Title: Gly-Lys

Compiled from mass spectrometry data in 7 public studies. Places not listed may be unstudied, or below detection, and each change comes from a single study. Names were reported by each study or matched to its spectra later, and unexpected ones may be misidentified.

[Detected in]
  A549 cells (Homo sapiens): 2 studies
  jejunum lumen (Homo sapiens): 1 study
  intestinal lumen (Homo sapiens): 1 study
  stool (Homo sapiens): 1 study
  A549 cells (Homo sapiens with Rickettsia parkeri): 1 study
  urine (Homo sapiens): 1 study
  cecal contents (Mus musculus): 1 study
  cecal contents (Mus musculus with Eggerthella lenta): 1 study
  large intestine contents (Mus musculus): 1 study
  large intestine contents (Mus musculus with Eggerthella lenta): 1 study
  small intestine contents (Mus musculus): 1 study
  small intestine contents (Mus musculus with Eggerthella lenta): 1 study

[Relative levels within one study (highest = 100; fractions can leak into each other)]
  Mus musculus: cerebellum 100, medulla 89, pons 86, midbrain 81, down to hippocampus 26